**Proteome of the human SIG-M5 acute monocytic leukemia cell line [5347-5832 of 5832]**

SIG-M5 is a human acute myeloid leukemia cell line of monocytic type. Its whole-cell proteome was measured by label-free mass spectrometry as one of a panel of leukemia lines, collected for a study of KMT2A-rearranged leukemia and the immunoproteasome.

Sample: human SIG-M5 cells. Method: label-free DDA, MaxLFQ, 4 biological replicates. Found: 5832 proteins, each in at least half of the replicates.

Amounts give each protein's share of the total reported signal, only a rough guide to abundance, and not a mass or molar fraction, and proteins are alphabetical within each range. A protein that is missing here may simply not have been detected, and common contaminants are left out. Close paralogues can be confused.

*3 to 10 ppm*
Alpha-aminoadipic semialdehyde synthase, mitochondrial (AASS); Tyrosine-protein kinase ABL2 (ABL2); Lysosomal acid phosphatase (ACP2); Disintegrin and metalloproteinase domain-containing protein 15 (ADAM15); Arf-GAP with GTPase, ANK repeat and PH domain-containing protein 3 (AGAP3); 1-acyl-sn-glycerol-3-phosphate acyltransferase beta (AGPAT2); Proline-rich AKT1 substrate 1 (AKT1S1); Cytosolic 10-formyltetrahydrofolate dehydrogenase (ALDH1L1); Alpha-aminoadipic semialdehyde dehydrogenase (ALDH7A1); Dol-P-Glc:Glc(2)Man(9)GlcNAc(2)-PP-Dol alpha-1,2-glucosyltransferase (ALG10/ALG10B); Anaphase-promoting complex subunit 16 (ANAPC16); Ankyrin repeat domain-containing protein 46 (ANKRD46); Amyloid beta precursor protein binding family B member 1 (APBB1); Rho GTPase-activating protein 27 (ARHGAP27); Rho guanine nucleotide exchange factor 10 (ARHGEF10); ADP-ribosylation factor-like protein 2 (ARL2); cAMP-regulated phosphoprotein 21 (ARPP21).
Ankyrin repeat and SOCS box protein 6 (ASB6); Autophagy-related protein 101 (ATG101); Beta-1,3-galactosyltransferase 6 (B3GALT6); Beta-1,4-galactosyltransferase 3 (B4GALT3); B-cell CLL/lymphoma 7 protein family member A (BCL7A); Breast cancer type 1 susceptibility protein (BRCA1); BSD domain-containing protein 1 (BSDC1); UPF0669 protein C6orf120 (C6orf120); Peripheral plasma membrane protein CASK (CASK); Caspase-10 (CASP10); CASP8-associated protein 2 (CASP8AP2); Protein CBFA2T3 (CBFA2T3); Monocyte differentiation antigen CD14 (CD14); CMRF35-like molecule 8 (CD300A); CMRF35-like molecule 1 (CD300LF); Lymphocyte function-associated antigen 3 (CD58); Complement component C1q receptor (CD93).
CDP-diacylglycerol--inositol 3-phosphatidyltransferase (CDIPT); Centrosomal protein of 120 kDa (CEP120); Centrosomal protein of 44 kDa (CEP44); Claspin (CLSPN); CCR4-NOT transcription complex subunit 6 (CNOT6); Consortin (CNST); COMM domain-containing protein 3 (COMMD3); Catechol O-methyltransferase domain-containing protein 1 (COMTD1); Protein cereblon (CRBN); Di-N-acetylchitobiase (CTBS); CTTNBP2 N-terminal-like protein (CTTNBP2NL); Dystroglycan 1 (DAG1); Peroxisomal 2,4-dienoyl-CoA reductase [(3E)-enoyl-CoA-producing] (DECR2); DENN domain-containing protein 1A (DENND1A); Deubiquitinase DESI2 (DESI2); Dehydrodolichyl diphosphate synthase complex subunit DHDDS (DHDDS); 2-oxoadipate dehydrogenase complex component E1 (DHTKD1).
Disco-interacting protein 2 homolog A (DIP2A); ATP synthase subunit s, mitochondrial (DMAC2L); DmX-like protein 2 (DMXL2); Histone-lysine N-methyltransferase, H3 lysine-79 specific (DOT1L); Sister chromatid cohesion protein DCC1 (DSCC1); Dystonin (DST); tRNA-uridine aminocarboxypropyltransferase 2 (DTWD2); Segment polarity protein dishevelled homolog DVL-2 (DVL2); Erythroid differentiation-related factor 1 (EDRF1); Very long chain fatty acid elongase 1 (ELOVL1); ER membrane protein complex subunit 10 (EMC10); Cytosolic endo-beta-N-acetylglucosaminidase (ENGASE); Enhancer of polycomb homolog 1 (EPC1); Protein FAM118A (FAM118A); Constitutive coactivator of peroxisome proliferator-activated receptor gamma (FAM120B); Fatty acyl-CoA reductase 2 (FAR2); F-box/WD repeat-containing protein 11 (FBXW11).
L-fucose kinase (FCSK); Fidgetin-like protein 1 (FIGNL1); Alpha-(1,6)-fucosyltransferase (FUT8); Glutathione hydrolase 1 proenzyme (GGT1); GPN-loop GTPase 3 (GPN3); Transcription initiation factor IIA subunit 2 (GTF2A2); General transcription factor IIH subunit 5 (GTF2H5); GTP-binding protein 8 (GTPBP8); HEAT repeat-containing protein 6 (HEATR6); Holliday junction recognition protein (HJURP); Homer protein homolog 1 (HOMER1); Checkpoint protein HUS1 (HUS1); Protein-S-isoprenylcysteine O-methyltransferase (ICMT); Interferon gamma receptor 1 (IFNGR1); Intraflagellar transport protein 27 homolog (IFT27); Chromatin-remodeling ATPase INO80 (INO80); KICSTOR complex protein ITFG2 (ITFG2).
KAT8 regulatory NSL complex subunit 2 (KANSL2); Kelch repeat and BTB domain-containing protein 4 (KBTBD4); Potassium voltage-gated channel subfamily E regulatory beta subunit 5 (KCNE5); Kinesin-like protein KIF18B (KIF18B); Kelch domain-containing protein 3 (KLHDC3); Outer kinetochore KNL1 complex subunit KNL1 (KNL1); MAD2L1-binding protein (MAD2L1BP); Mucosa-associated lymphoid tissue lymphoma translocation protein 1 (MALT1); Endoplasmic reticulum mannosyl-oligosaccharide 1,2-alpha-mannosidase (MAN1B1); MAU2 chromatid cohesion factor homolog (MAU2); Induced myeloid leukemia cell differentiation protein Mcl-1 (MCL1); Methionine aminopeptidase 1D, mitochondrial (METAP1D); Cyanocobalamin reductase / alkylcobalamin dealkylase (MMACHC); Max-binding protein MNT (MNT); Mitochondrial pyruvate carrier 1 (MPC1); M-phase-specific PLK1-interacting protein (MPLKIP); Mitochondrial fission regulator 2 (MTFR2).
Phosphatidylinositol-3-phosphate phosphatase MTMR1 (MTMR1); Mitochondrial nucleoid-associated protein 1 (MTNAP1); N-alpha-acetyltransferase 80 (NAA80); Alpha-N-acetylglucosaminidase (NAGLU); NADH dehydrogenase (ubiquinone) complex I, assembly factor 6 (NDUFAF6); Serine/threonine-protein kinase Nek4 (NEK4); Sialidase-1 (NEU1); Non-homologous end-joining factor 1 (NHEJ1); NLR family CARD domain-containing protein 4 (NLRC4); NACHT, LRR and PYD domains-containing protein 3 (NLRP3); Nucleoside diphosphate kinase 3 (NME3); Nucleolar protein 12 (NOL12); NOP protein chaperone 1 (NOPCHAP1); Alpha-1-acid glycoprotein 1 (ORM1); ORM1-like protein 2 (ORMDL2); Proton-activated chloride channel (PACC1); Serine/threonine-protein kinase PAK 4 (PAK4).
Beta-parvin (PARVB); Plasmanylethanolamine desaturase 1 (PEDS1); Pyroglutamyl-peptidase 1 (PGPEP1); CDP-diacylglycerol--glycerol-3-phosphate 3-phosphatidyltransferase, mitochondrial (PGS1); Phosphatidylinositol 3-kinase regulatory subunit beta (PIK3R2); GDP-fucose protein O-fucosyltransferase 2 (POFUT2); Phosphopantothenoylcysteine decarboxylase (PPCDC); Protein phosphatase 1 regulatory subunit 3D (PPP1R3D); PR domain zinc finger protein 2 (PRDM2); Proline-rich protein 12 (PRR12); Sulfhydryl oxidase 2 (QSOX2); Ras-related protein Rab-43 (RAB43); GEL complex subunit OPTI (RAB5IF); DNA repair protein RAD51 homolog 3 (RAD51C); DNA repair and recombination protein RAD54B (RAD54B); Ras association domain-containing protein 4 (RASSF4); RNA-binding protein 47 (RBM47).
RING finger and CHY zinc finger domain-containing protein 1 (RCHY1); RanBP2-like and GRIP domain-containing protein 3 (RGPD3); Receptor-interacting serine/threonine-protein kinase 2 (RIPK2); E3 ubiquitin-protein ligase RNF170 (RNF170); RNA-binding region-containing protein 3 (RNPC3); Ribonuclease P protein subunit p25-like protein (RPP25L); Epimerase family protein SDR39U1 (SDR39U1); O-phosphoseryl-tRNA(Sec) selenium transferase (SEPSECS); E3 ubiquitin-protein ligase SHPRH (SHPRH); Sialic acid-binding Ig-like lectin 7 (SIGLEC7); SUMO-interacting motif-containing protein 1 (SIMC1); Sulfate transporter (SLC26A2); Neutral amino acid transporter 9 (SLC38A9); Sortilin-related receptor (SORL1); Sortilin (SORT1); CMP-N-acetylneuraminate-beta-galactosamide-alpha-2,3-sialyltransferase 1 (ST3GAL1); Transcription factor SPT20 homolog (SUPT20H).
STAGA complex 65 subunit gamma (SUPT7L); Transcriptional adapter 1 (TADA1); Tax1-binding protein 3 (TAX1BP3); T-complex protein 11-like protein 1 (TCP11L1); Poly(A) RNA polymerase GLD2 (TENT2); Thrombomodulin (THBD); Transmembrane and coiled-coil domain-containing protein 6 (TMCO6); Transmembrane protein 164 (TMEM164); Transmembrane protein 223 (TMEM223); Membralin (TMEM259); Transmembrane protein 87B (TMEM87B); Proton-transporting V-type ATPase complex assembly regulator TMEM9 (TMEM9); Tumor necrosis factor receptor superfamily member 1B (TNFRSF1B); Trafficking protein particle complex subunit 6A (TRAPPC6A); E3 ubiquitin-protein ligase TRIM13 (TRIM13); Triple functional domain protein (TRIO); tRNA dimethylallyltransferase (TRIT1).
tRNA-splicing endonuclease subunit Sen15 (TSEN15); Ubiquitin-associated protein 1 (UBAP1); Ubiquitin carboxyl-terminal hydrolase 1 (USP1); Integrator complex assembly factor WDR73 (WDR73); Telomerase Cajal body protein 1 (WRAP53); Zinc finger and BTB domain-containing protein 14 (ZBTB14); Zinc finger and BTB domain-containing protein 7B (ZBTB7B); Palmitoyltransferase ZDHHC13 (ZDHHC13); Palmitoyltransferase ZDHHC2 (ZDHHC2); AN1-type zinc finger protein 5 (ZFAND5); Zinc finger TRAF-type-containing protein 1 (ZFTRAF1); Zinc finger X-chromosomal protein (ZFX/ZFY); Zinc finger FYVE domain-containing protein 1 (ZFYVE1).

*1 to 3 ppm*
Alpha/beta hydrolase domain-containing protein 17B (ABHD17B); Abl interactor 2 (ABI2); BRCA1-A complex subunit Abraxas 1 (ABRAXAS1); Lysophosphatidic acid phosphatase type 6 (ACP6); Actin maturation protease (ACTMAP); Disintegrin and metalloproteinase domain-containing protein 9 (ADAM9); Adiponectin receptor protein 2 (ADIPOR2); 1-acyl-sn-glycerol-3-phosphate acyltransferase alpha (AGPAT1); Adenylate kinase isoenzyme 1 (AK1); Alpha-ketoglutarate-dependent dioxygenase alkB homolog 4 (ALKBH4); S-adenosylmethionine decarboxylase proenzyme (AMD1); Anaphase-promoting complex subunit 13 (ANAPC13); Protein angel homolog 2 (ANGEL2); Ankyrin repeat domain-containing protein 22 (ANKRD22); Ankyrin repeat domain-containing protein 39 (ANKRD39); Anoctamin-10 (ANO10); AP-5 complex subunit beta-1 (AP5B1); MICOS complex subunit MIC26 (APOO); ADP-ribosylation factor-like protein 11 (ARL11); Ankyrin repeat and SOCS box protein 1 (ASB1); Ankyrin repeat and SOCS box protein 2 (ASB2); Putative Polycomb group protein ASXL2 (ASXL2); Cysteine protease ATG4C (ATG4C); Atrophin-1 (ATN1); N-acetyllactosaminide beta-1,3-N-acetylglucosaminyltransferase 2 (B3GNT2).
Beta-1,4-galactosyltransferase 1 (B4GALT1); Beta-1,4-galactosyltransferase 5 (B4GALT5); Bridge-like lipid transfer protein family member 2 (BLTP2); BTB/POZ domain-containing protein 2 (BTBD2); Uncharacterized protein C19orf47 (C19orf47); Transmembrane protein C1orf162 (C1orf162); Uncharacterized protein C9orf40 (C9orf40); Calcium/calmodulin-dependent protein kinase type 1D (CAMK1D); Caveolae-associated protein 1 (CAVIN1); Centrosomal protein CCDC61 (CCDC61); Cyclin-T2 (CCNT2); M-phase inducer phosphatase 3 (CDC25C); Cell division cycle-associated protein 3 (CDCA3); Cyclin-dependent kinase 2-associated protein 1 (CDK2AP1/CDK2AP2); DNA replication factor Cdt1 (CDT1); Centromere protein P (CENPP); Centromere protein S (CENPS); Rab proteins geranylgeranyltransferase component A 1 (CHM); Charged multivesicular body protein 3 (CHMP3); Carbohydrate sulfotransferase 13 (CHST13); Cytoskeleton-associated protein 2-like (CKAP2L); H(+)/Cl(-) exchange transporter 3 (CLCN3); C-type lectin domain family 5 member A (CLEC5A); Protein canopy homolog 4 (CNPY4); Cellular retinoic acid-binding protein 1 (CRABP1).
Death domain-containing protein CRADD (CRADD); CWF19-like protein 2 (CWF19L2); Ubiquitin carboxyl-terminal hydrolase CYLD (CYLD); Cytochrome P450 1B1 (CYP1B1); Death-associated protein kinase 3 (DAPK3); DDB1- and CUL4-associated factor 11 (DCAF11); Dephospho-CoA kinase domain-containing protein (DCAKD); ATP-dependent DNA helicase DDX11 (DDX11); Protein DENND6A (DENND6A); Short-chain dehydrogenase/reductase 3 (DHRS3); DmX-like protein 1 (DMXL1); Protein kintoun (DNAAF2); Dipeptidyl peptidase 8 (DPP8); Protein C-mannosyl-transferase DPY19L1 (DPY19L1); Segment polarity protein dishevelled homolog DVL-3 (DVL3); Cytoplasmic dynein 1 light intermediate chain 2 (DYNC1LI2); Endonuclease/exonuclease/phosphatase family domain-containing protein 1 (EEPD1); ETS-related transcription factor Elf-2 (ELF2); Ergosterol biosynthetic protein 28 homolog (ERG28); N-acetyltransferase ESCO2 (ESCO2); Nuclease EXOG, mitochondrial (EXOG); Exostosin-like 2 (EXTL2); Serine protease FAM111A (FAM111A); Protein FAM117B (FAM117B); Protein FAM234A (FAM234A).
Fanconi anemia group A protein (FANCA); F-box/LRR-repeat protein 18 (FBXL18); F-box/LRR-repeat protein 19 (FBXL19); Fermitin family homolog 1 (FERMT1); Tyrosine-protein kinase Fes/Fps (FES); Folliculin (FLCN); Fucose-1-phosphate guanylyltransferase (FPGT); Protein FRA10AC1 (FRA10AC1); FXYD domain-containing ion transport regulator 5 (FXYD5); GA-binding protein subunit beta-2 (GABPB2); Gem-associated protein 7 (GEMIN7); FAD-linked sulfhydryl oxidase ALR (GFER); Vitamin K-dependent gamma-carboxylase (GGCX); Glutaredoxin-2, mitochondrial (GLRX2); Geminin (GMNN); Protein GPR107 (GPR107); Protein GPR108 (GPR108); Alanine aminotransferase 2 (GPT2); Glutathione S-transferase C-terminal domain-containing protein (GSTCD); Glutathione S-transferase Mu 2 (GSTM2); 5-taurinomethyluridine-[tRNA] synthase subunit GTPB3, mitochondrial (GTPBP3); 3-hydroxyanthranilate 3,4-dioxygenase (HAAO); Tyrosine-protein kinase HCK (HCK); Histone deacetylase 7 (HDAC7); Haloacid dehalogenase-like hydrolase domain-containing protein 3 (HDHD3).
Hypoxia-inducible factor 1-alpha inhibitor (HIF1AN); Biotin--protein ligase (HLCS); 3-hydroxy-3-methylglutaryl-coenzyme A reductase (HMGCR); Isoamyl acetate-hydrolyzing esterase 1 homolog (IAH1); Intraflagellar transport protein 122 homolog (IFT122); Inhibitor of growth protein 3 (ING3); INO80 complex subunit C (INO80C); INO80 complex subunit E (INO80E); Integrator complex subunit 15 (INTS15); Integrator complex subunit 6-like (INTS6L); Importin-13 (IPO13); Interferon regulatory factor 2 (IRF2); Protein ITPRID2 (ITPRID2); 2-oxoglutarate and iron-dependent oxygenase JMJD4 (JMJD4); BTB/POZ domain-containing protein KCTD18 (KCTD18); BTB/POZ domain-containing protein KCTD5 (KCTD5); Kinesin-like protein KIF21B (KIF21B); Kynurenine--oxoglutarate transaminase 1 (KYAT1); La-related protein 1B (LARP1B); Low density lipoprotein receptor adapter protein 1 (LDLRAP1); Leukocyte receptor cluster member 1 (LENG1); Protein LIAT1 (LIAT1); Protein lin-54 homolog (LIN54); Lethal(2) giant larvae protein homolog 1 (LLGL1); G-protein coupled receptor-associated protein LMBRD2 (LMBRD2).
Low-density lipoprotein receptor-related protein 8 (LRP8); Leucine-zipper-like transcriptional regulator 1 (LZTR1); Mannosyl-oligosaccharide 1,2-alpha-mannosidase IB (MAN1A2); Glycoprotein endo-alpha-1,2-mannosidase (MANEA); Dual specificity mitogen-activated protein kinase kinase 6 (MAP2K6); Meiosis regulator and mRNA stability factor 1 (MARF1); Muscleblind-like protein 3 (MBNL3); Calcium uniporter regulatory subunit MCUb, mitochondrial (MCUB); Mediator of RNA polymerase II transcription subunit 13-like (MED13L); Maternal embryonic leucine zipper kinase (MELK); Mitofusin-1 (MFN1); Cobalamin trafficking protein CblD (MMADHC); Protein MMS22-like (MMS22L); Meiotic nuclear division protein 1 homolog (MND1); Magnesium transporter MRS2 homolog, mitochondrial (MRS2); RNA-binding protein Musashi homolog 2 (MSI2); E3 ubiquitin-protein ligase MSL2 (MSL2); MSL complex subunit 3 (MSL3); Metastasis-associated protein MTA3 (MTA3); Transcription termination factor 3, mitochondrial (MTERF3); Metaxin-3 (MTX3); Mitochondrial ubiquitin ligase activator of NFKB 1 (MUL1); Deubiquitinase MYSM1 (MYSM1); N-alpha-acetyltransferase 30 (NAA30); N-acylneuraminate-9-phosphatase (NANP).
Cytoplasmic protein NCK2 (NCK2); NEDD4 family-interacting protein 1 (NDFIP1); Arginine-hydroxylase NDUFAF5, mitochondrial (NDUFAF5); Nectin-2 (NECTIN2); Nuclear factor of activated T-cells, cytoplasmic 3 (NFATC3); Nuclear transcription factor Y subunit alpha (NFYA); NF-kappa-B inhibitor-interacting Ras-like protein 2 (NKIRAS2); NLR family member X1 (NLRX1); Nucleoside diphosphate kinase homolog 7 (NME7); Glycylpeptide N-tetradecanoyltransferase 2 (NMT2); Nucleolar protein 4-like (NOL4L); BOS complex subunit NOMO1 (NOMO1); Protein NPAT (NPAT); Peroxisomal coenzyme A diphosphatase NUDT7 (NUDT7); OCIA domain-containing protein 2 (OCIAD2); Inositol polyphosphate 5-phosphatase OCRL (OCRL); Opioid growth factor receptor-like protein 1 (OGFRL1); Bifunctional 3'-phosphoadenosine 5'-phosphosulfate synthase 2 (PAPSS2); Peroxisomal ATPase PEX6 (PEX6); PHD finger protein 21A (PHF21A); Serine/threonine-protein kinase N2 (PKN2); Lysosomal phospholipase A and acyltransferase (PLA2G15); Inactive phospholipase C-like protein 2 (PLCL2); Pleckstrin homology domain-containing family B member 2 (PLEKHB2); Centrosomal protein POC5 (POC5).
Inositol hexakisphosphate and diphosphoinositol-pentakisphosphate kinase 1 (PPIP5K1); PR domain zinc finger protein 10 (PRDM10); Protein arginine N-methyltransferase 6 (PRMT6); Protein arginine N-methyltransferase 9 (PRMT9); Endothelial protein C receptor (PROCR); Proline-rich protein 3 (PRR3); Protein prenyltransferase alpha subunit repeat-containing protein 1 (PTAR1); Polypyrimidine tract-binding protein 2 (PTBP2); Prostaglandin F2 receptor negative regulator (PTGFRN); Poliovirus receptor (PVR); Paxillin (PXN); R3H and coiled-coil domain-containing protein 1 (R3HCC1); Ras-related protein Rab-22A (RAB22A); Ras-related protein Rab-33A (RAB33A); Prenylated Rab acceptor protein 1 (RABAC1); Cell cycle checkpoint protein RAD17 (RAD17); Retinol dehydrogenase 10 (RDH10); RAB11-binding protein RELCH (RELCH); DNA-binding protein RFXANK (RFXANK); Ras and Rab interactor-like protein (RINL); RecQ-mediated genome instability protein 1 (RMI1); E3 ubiquitin-protein ligase RNF149 (RNF149); E3 ubiquitin-protein ligase RNFT1 (RNFT1); Store-operated calcium entry-associated regulatory factor (SARAF); SART3.
Spindle assembly abnormal protein 6 homolog (SASS6); Protein-associating with the carboxyl-terminal domain of ezrin (SCYL3); Selenoprotein K (SELENOK); Selenoprotein N (SELENON); Selenoprotein S (SELENOS); Semaphorin-4D (SEMA4D); Sentrin-specific protease 7 (SENP7); Serine/threonine-protein kinase Sgk3 (SGK3); Sharpin (SHARPIN); Sialic acid-binding Ig-like lectin 9 (SIGLEC9); Paired amphipathic helix protein Sin3b (SIN3B); Signal-induced proliferation-associated protein 1 (SIPA1); Signal-induced proliferation-associated 1-like protein 1 (SIPA1L1); Signal-regulatory protein beta-1 (SIRPB1); NAD-dependent protein deacetylase sirtuin-3, mitochondrial (SIRT3); Monocarboxylate transporter 2 (SLC16A7); Sodium-dependent phosphate transporter 2 (SLC20A2); Proton-coupled zinc antiporter SLC30A9, mitochondrial (SLC30A9); Solute carrier family 35 member B1 (SLC35B1); Zinc transporter ZIP3 (SLC39A3); Zinc transporter ZIP9 (SLC39A9); SNF-related serine/threonine-protein kinase (SNRK); Sorting nexin-4 (SNX4); Sorting nexin-8 (SNX8); Son of sevenless homolog 1 (SOS1).
Ankyrin repeat domain-containing protein SOWAHD (SOWAHD); Sp110 nuclear body protein (SP110); SPATS2-like protein (SPATS2L); Kunitz-type protease inhibitor 1 (SPINT1); Single-stranded DNA-binding protein 4 (SSBP4); Serine/threonine-protein kinase STK11 (STK11); Syntaxin-17 (STX17); Syntaxin-binding protein 5 (STXBP5); Sin3 histone deacetylase corepressor complex component SDS3 (SUDS3); Surfeit locus protein 2 (SURF2); TGF-beta-activated kinase 1 and MAP3K7-binding protein 2 (TAB2); Transcription initiation factor TFIID subunit 1 (TAF1); Transcription initiation factor TFIID subunit 8 (TAF8); Transport and Golgi organization protein 2 homolog (TANGO2); Transport and Golgi organization protein 6 homolog (TANGO6); Transmembrane anterior posterior transformation protein 1 homolog (TAPT1); Deoxyribonuclease TATDN3 (TATDN3); Carabin (TBC1D10C); TBC1 domain family member 4 (TBC1D4); TATA box-binding protein-like 1 (TBPL1); TRPM8 channel-associated factor 1 (TCAF1); Transcription factor 12 (TCF12); Tudor and KH domain-containing protein (TDRKH); Terminal nucleotidyltransferase 4B (TENT4B); TCF3 fusion partner (TFPT).
Tight junction protein 2 (TJP2); TM2 domain-containing protein 3 (TM2D3); Transmembrane protein 222 (TMEM222); Tumor necrosis factor receptor superfamily member 10A (TNFRSF10A); Mitochondrial import receptor subunit TOM6 homolog (TOMM6); DNA topoisomerase 3-beta-1 (TOP3B); Torsin-4A (TOR4A); tRNA 2'-phosphotransferase 1 (TRPT1); TSC22 domain family protein 1 (TSC22D1); Pre-rRNA-processing protein TSR2 homolog (TSR2); Protein tweety homolog 3 (TTYH3); Terminal uridylyltransferase 4 (TUT4); Thioredoxin-interacting protein (TXNIP); Ubiquitin-protein ligase E3B (UBE3B); UBX domain-containing protein 8 (UBXN8); Very low-density lipoprotein receptor (VLDLR); V-type immunoglobulin domain-containing suppressor of T-cell activation (VSIR); WD repeat-containing protein 13 (WDR13); WD and tetratricopeptide repeats protein 1 (WDTC1); YY1-associated factor 2 (YAF2); Protein yippee-like 5 (YPEL5); Zinc fingers and homeoboxes protein 3 (ZHX3); Zinc finger protein 121 (ZNF121); Zinc finger protein 131 (ZNF131); Zinc finger protein 292 (ZNF292).
Zinc finger protein 579 (ZNF579); Zinc finger protein 609 (ZNF609); Zinc finger protein 618 (ZNF618); Zinc finger protein 668 (ZNF668); Protein zyg-11 homolog B (ZYG11B).

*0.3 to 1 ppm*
Monoacylglycerol lipase ABHD6 (ABHD6); Capping protein, Arp2/3 and myosin-I linker protein 2 (CARMIL2); C-C chemokine receptor type 2 (CCR2); Casein kinase I isoform gamma-1 (CSNK1G1); C-X-C chemokine receptor type 2 (CXCR2); tRNA-uridine aminocarboxypropyltransferase 1 (DTWD1); Protein FAM83D (FAM83D); Transcription factor IIIA (GTF3A); Insulin-like growth factor 2 mRNA-binding protein 2 (IGF2BP2); Leucine-rich repeat protein 1 (LRR1); Obscurin-like protein 1 (OBSL1); Phosphoinositide 3-kinase regulatory subunit 5 (PIK3R5); Homeobox protein PKNOX1 (PKNOX1); Probable RNA-binding protein 23 (RBM23); Regulator of G-protein signaling 14 (RGS14); Natural resistance-associated macrophage protein 2 (SLC11A2); Solute carrier family 12 member 6 (SLC12A6); Protein sprouty homolog 2 (SPRY2); Serine/threonine-protein kinase 25 (STK25); Surfeit locus protein 1 (SURF1).
Synaptic vesicle glycoprotein 2A (SV2A); Ubiquitin-conjugating enzyme E2 variant 3 (UEVLD); Zinc finger and BTB domain-containing protein 21 (ZBTB21).